## Xenopus laevis aldh6a1.S (methylmalonate-semialdehyde dehydrogenase (CoA acylating))

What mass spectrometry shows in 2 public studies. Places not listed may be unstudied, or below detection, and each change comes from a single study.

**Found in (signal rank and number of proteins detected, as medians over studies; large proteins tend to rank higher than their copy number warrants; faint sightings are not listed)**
- oocytes: no. 360 of 5100 (1 study)
- animal cap blastomeres: no. 210 of 740 (1 study)

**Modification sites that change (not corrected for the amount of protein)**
- S357 phosphorylation (A0A974C2C5): progesterone-matured Xenopus laevis oocytes injected with HA-TRIM21 mRNA | Gwl depletion vs control antibody, at germinal vesicle breakdown | quantified only in control GVBD (n=5)
- S357 phosphorylation (A0A974C2C5): progesterone-matured Xenopus laevis oocytes injected with HA-TRIM21 mRNA | Gwl depletion vs control antibody, 4 h after germinal vesicle breakdown | quantified only in control GVBD+4h (n=5)